G1TEG8 (BRO1 domain-containing protein) in Oryctolagus cuniculus

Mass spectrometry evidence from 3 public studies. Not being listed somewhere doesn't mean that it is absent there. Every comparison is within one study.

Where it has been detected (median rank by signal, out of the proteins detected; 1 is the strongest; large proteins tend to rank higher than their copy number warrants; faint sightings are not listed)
* heart left ventricle: #350 of 4300 (1 study)
* seminal plasma: #220 of 460 (1 study)
* liver (Oryctolagus cuniculus with Rabbit haemorrhagic disease virus): #460 of 1200 (1 study)